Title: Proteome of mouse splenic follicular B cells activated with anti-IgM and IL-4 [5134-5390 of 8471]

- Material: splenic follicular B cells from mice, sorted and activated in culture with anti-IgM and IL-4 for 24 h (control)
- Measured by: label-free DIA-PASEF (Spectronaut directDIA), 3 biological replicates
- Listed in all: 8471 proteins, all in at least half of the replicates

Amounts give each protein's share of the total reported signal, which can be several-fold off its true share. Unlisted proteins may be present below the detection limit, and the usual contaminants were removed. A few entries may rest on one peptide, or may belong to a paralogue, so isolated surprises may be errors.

gene	protein id	abundance (ppm)	seen in
Ucp2	P70406	12	3/3
Epc1	Q8C9X6	12	3/3
Wrap73	Q9JM98	12	3/3
Haus7	Q8BKT8	12	3/3
Zbtb33	Q8BN78	12	3/3
Prepl	Q8C167	12	3/3
Msantd2	Q6NZR2	12	3/3
Mrpl43	Q99N89	12	3/3
Atp6ap2	Q9CYN9	12	3/3
Terf1	P70371	12	3/3
Stx18	Q8VDS8	12	3/3
Oas3	Q8VI93	12	3/3
Dnajc14	Q921R4	12	3/3
Nudt7	Q99P30	12	3/3
Ccdc117	Q6PB51	12	3/3
Sdcbp	O08992	12	3/3
Tmem177	Q8BPE4	12	3/3
Rasgrp3	Q2PHE9	12	3/3
Mrps26	Q80ZS3	12	3/3
Arhgap18	Q8K0Q5	12	3/3
Polr3k	Q9CQZ7	12	3/3
Spi1	P17433	12	3/3
Dpp7	Q9ET22	12	3/3
P01636	P01636	12	3/3
Sik2	Q8CFH6	12	3/3
Znhit6	Q3UFB2	12	3/3
Cars2	Q8BYM8	12	3/3
Poc1b	Q8BHD1	12	3/3
Spryd3	E9Q9B3	12	3/3
Fcrlb	Q5DRQ8	12	3/3
Rnaseh1	O70338	12	3/3
Heca	Q3V1N5	12	3/3
Iap	P03975	12	3/3
Actg1	P63260	12	3/3
Pecr	Q99MZ7	12	3/3
Stx16	Q8BVI5	12	3/3
Fem1aa	Q9Z2G1	12	3/3
Hace1	Q3U0D9	12	3/3
Gabpb1	Q00420	12	3/3
Aebp2	Q9Z248	12	3/3
Smg5	Q6ZPY2	12	3/3
Tagap	B2RWW0	12	3/3
Cdyl	Q9WTK2	12	3/3
Synj2bp	Q9D6K5	12	3/3
Eeig1	Q78T81	12	3/3
Ccnt2	Q7TQK0	12	3/3
Katna1	Q9WV86	12	3/3
Zfp646	Q6NV66	12	3/3
Camsap1	A2AHC3	12	3/3
Tsen15	Q8R3W5	12	3/3
Dtnbp1	Q91WZ8	12	3/3
Zc3h12c	Q5DTV4	12	3/3
Nhej1	Q3KNJ2	12	3/3
Pctp	P53808	12	3/3
Cdc37l1	Q9CZP7	12	3/3
Mkrn2	Q9ERV1	12	3/3
Fbxo6	Q9QZN4	12	3/3
Gtpbp3	Q923K4	12	3/3
Nrp2	O35375	12	3/3
Mettl23	A2AA28	12	3/3
Rmdn3	Q3UJU9	12	3/3
Rbmx2	Q8R0F5	12	3/3
Rab27b	Q99P58	12	3/3
C2cd3	Q52KB6	12	3/3
Fbxo3	Q9DC63	12	3/3
Cep63	Q3UPP8	12	3/3
Gpat4	Q8K2C8	12	3/3
Mbtd1	Q6P5G3	12	3/3
Btd	Q8CIF4	12	3/3
Cry1	P97784	12	3/3
Myh11	O08638	12	3/3
Llgl2	Q3TJ91	12	3/3
Plxnc1	Q9QZC2	12	3/3
Polr3d	Q91WD1	12	3/3
Casc3	Q8K3W3	12	3/3
Slc25a46	Q9CQS4	12	3/3
Rcbtb1	Q6NXM2	12	3/3
Tsen2	Q6P7W5	12	3/3
Itprid2	Q922B9	12	3/3
Rpusd4	Q9CWX4	12	3/3
Cep57	Q8CEE0	12	3/3
Ubl7	Q91W67	12	3/3
Pcbp3	P57722	12	3/3
Rbp3	P49194	12	3/3
Brms1l	Q3U1T3	12	3/3
Ppp1r11	Q8K1L5	12	3/3
Fars2	Q99M01	12	3/3
H1-0	P10922	12	3/3
Nudt19	P11930	12	3/3
Gtf2e2	Q9D902	12	3/3
Ilrun	Q3TT38	12	3/3
Nars2	Q8BGV0	12	3/3
Mrpl2	Q9D773	12	3/3
Clip2	Q9Z0H8	12	3/3
Borcs8	Q9D6Y4	12	3/3
Mrpl32	Q9DCI9	12	3/3
Znf771	Q8BJ90	12	3/3
Micu2	Q8CD10	12	3/3
P01786	P01786	12	3/3
Mindy2	Q6PDI6	12	3/3
Slc35c1	Q8BLX4	12	3/3
Rreb1	Q3UH06	12	3/3
B3galt6	Q91Z92	12	3/3
Gdpgp1	Q3TLS3	12	3/3
Tmem260	Q8BMD6	12	3/3
Ctdnep1	Q3TP92	12	3/3
Q9CYI0	Q9CYI0	12	3/3
Sco2	Q8VCL2	11	3/3
Htatip2	Q9Z2G9	11	3/3
Mrm3	Q5ND52	11	3/3
Alg11	Q3TZM9	11	3/3
Zfand1	Q8BFR6	11	3/3
Bcl6	P41183	11	3/3
Gfap	P03995	11	3/3
Zdhhc5	Q8VDZ4	11	3/3
Phactr4	Q501J7	11	3/3
Rabac1	Q9Z0S9	11	3/3
Pank3	Q8R2W9	11	3/3
Ptpmt1	Q66GT5	11	3/3
Zbtb1	Q91VL9	11	3/3
Kiaa0319l	Q8K135	11	3/3
Pelo	Q80X73	11	3/3
Traf3ip2	Q8N7N6	11	3/3
Gpam	Q61586	11	3/3
Traf3	Q60803	11	3/3
Mrps17	Q9CQE3	11	3/3
Nprl3	Q8VIJ8	11	3/3
Map4k5	Q8BPM2	11	3/3
Foxp4	Q9DBY0	11	3/3
Isca1	Q9D924	11	3/3
C1galt1c1	Q9JMG2	11	3/3
Cd200	O54901	11	3/3
Fra10ac1	Q8BP78	11	3/3
Bcr	Q6PAJ1	11	3/3
Azi2	Q9QYP6	11	3/3
Il10rb	Q61190	11	3/3
Emp3	O35912	11	3/3
Nemp1	Q6ZQE4	11	3/3
Pwwp3a	Q6DID5	11	3/3
Cox17	P56394	11	3/3
Thumpd2	Q9CZB3	11	3/3
Pgghg	Q8BP56	11	3/3
Appl2	Q8K3G9	11	3/3
Kif11	Q6P9P6	11	3/3
Znf346	Q9R0B7	11	3/3
Arrdc1	Q99KN1	11	3/3
Sesn3	Q9CYP7	11	3/3
Ccnc	Q62447	11	3/3
Cd83	O88324	11	3/3
P2ry10	Q8BFU7	11	3/3
Myadm	O35682	11	3/3
Gtpbp6	Q3U6U5	11	3/3
Lrrc8d	Q8BGR2	11	3/3
Itfg2	Q91WI7	11	3/3
Mto1	Q923Z3	11	3/3
Mrpl14	Q9D1I6	11	3/3
Q3U6N9	Q3U6N9	11	3/3
St3gal6	Q8VIB3	11	3/3
Dmac1	Q9CQ00	11	3/3
Ddhd2	Q80Y98	11	3/3
Lsm14b	Q8CGC4	11	3/3
Upf3b	Q3ULL6	11	3/3
Niban2	Q8R1F1	11	3/3
Dnmbp	Q6TXD4	11	3/3
Lin9	Q8C735	11	3/3
Zfp91	Q62511	11	3/3
Hpgds	Q9JHF7	11	3/3
Usp11	Q99K46	11	3/3
Epx	P49290	11	3/3
Cep152	A2AUM9	11	3/3
Q8R3Y5	Q8R3Y5	11	3/3
Thnsl1	Q8BH55	11	3/3
Ift22	Q9DAI2	11	3/3
Smug1	Q6P5C5	11	3/3
Sppl2a	Q9JJF9	11	3/3
Fcho2	Q3UQN2	11	3/3
Dpy19l3	Q71B07	11	3/3
Plekho1	Q9JIY0	11	3/3
Paat	Q9D2Q3	11	3/3
Timm10	P62073	11	3/3
Rint1	Q8BZ36	11	3/3
Rgs10	Q9CQE5	11	3/3
Isoc2b	Q9DCC7	11	3/3
Dynlt3	P56387	11	3/3
Prkag2	Q91WG5	11	3/3
Npat	Q8BMA5	11	3/3
Wars2	Q9CYK1	11	3/3
Inip	Q3TXT3	11	3/3
Zmym1	A2A7T8	11	3/3
Bcl7c	O08664	11	3/3
Zfyve1	Q810J8	11	3/3
Slc25a45	Q8CFJ7	11	3/3
Itm2b	O89051	11	3/3
Lman2l	P59481	11	3/3
Atg16l2	Q6KAU8	11	3/3
Znf511	Q6P0X2	11	3/3
Dcp2	Q9CYC6	11	3/3
Zfp41	Q02526	11	3/3
Inppl1	Q6P549	11	3/3
Plp2	Q9R1Q7	11	3/3
Dennd11	Q3UHG7	11	3/3
Gstt3	Q99L20	11	3/3
Smad3	Q8BUN5	11	3/3
Lmtk2	Q3TYD6	11	3/3
Zdhhc20	Q5Y5T1	11	3/3
Otud6b	Q8K2H2	11	3/3
Plpp6	Q9D4F2	11	3/3
Srf	Q9JM73	11	3/3
Heatr5a	Q5PRF0	11	3/3
Bola3	Q8CEI1	11	3/3
Dcun1d2	Q8BZJ7	11	3/3
Znf280c	Q6P3Y5	11	3/3
Pdcd2l	Q8C5N5	11	3/3
Foxo3	Q9WVH4	11	3/3
Dnajc21	E9Q8D0	11	3/3
Spata2	Q8K004	11	3/3
Sinhcaf	Q8C8M1	11	3/3
Xrcc4	Q924T3	11	3/3
Nsmce2	Q91VT1	11	3/3
Lin54	Q571G4	11	3/3
Adnp2	Q8CHC8	11	3/3
Snapc4	Q8BP86	11	3/3
Rnpc3	Q3UZ01	11	3/3
Spty2d1	Q68FG3	11	3/3
Mrps18a	Q99N85	11	3/3
Atp13a3	Q5XF89	11	3/3
Rhoh	Q9D3G9	11	3/3
Coq7	P97478	11	3/3
Plxnb2	B2RXS4	11	3/3
Smyd4	Q8BTK5	11	3/3
Secisbp2l	Q6A098	11	3/3
Niban3	D3YZB0	11	3/3
Ppp1r16b	Q8VHQ3	11	3/3
Znf451	Q8C0P7	11	3/3
Alg12	Q8VDB2	11	3/3
Cnot4	Q8BT14	11	3/3
Cxxc5	Q91WA4	11	3/3
Hnrnpll	Q921F4	11	3/3
Pla2g6	P97819	11	3/3
Rgs19	Q9CX84	11	3/3
Tmed4	Q8R1V4	11	3/3
Zfyve16	Q80U44	11	3/3
Tmem126b	Q9D1R1	11	3/3
Ece1	Q4PZA2	11	3/3
Med28	Q920D3	11	3/3
Tnks	Q6PFX9	10	3/3
Cox6c	Q9CPQ1	10	3/3
Ube2d1	P61080	10	2/3
Znrf2	Q71FD5	10	3/3
Ggnbp2	Q5SV77	10	3/3
Gpatch4	Q3TFK5	10	3/3
Tspyl1	O88852	10	3/3
Znf24	Q91VN1	10	3/3
Q8C708	Q8C708	10	3/3
Stn1	Q8K2X3	10	3/3
Uqcc3	Q8K2T4	10	3/3
Stau2	Q8CJ67	10	3/3